Possible protease IV SppA (endopeptidase IV) (signal peptide peptidase) (sppA), Mycobacterium tuberculosis

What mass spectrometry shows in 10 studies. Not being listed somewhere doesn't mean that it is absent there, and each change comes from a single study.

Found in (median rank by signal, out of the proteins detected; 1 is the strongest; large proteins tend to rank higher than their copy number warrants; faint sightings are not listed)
  cultured cells: #470 of 2100 (9 studies, middle half 240 to 520)

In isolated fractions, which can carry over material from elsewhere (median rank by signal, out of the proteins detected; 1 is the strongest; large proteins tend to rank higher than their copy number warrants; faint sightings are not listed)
  cultured cells, inner membrane domain: #120 of 570 (1 study)

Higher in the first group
  cell pellets of Mycobacterium tuberculosis cultures; streptomycin and telaprevir vs streptomycin alone: 1.6× (n=3)
  culture supernatant of Mycobacterium tuberculosis; streptomycin and telaprevir vs streptomycin alone: 1.7× (n=3)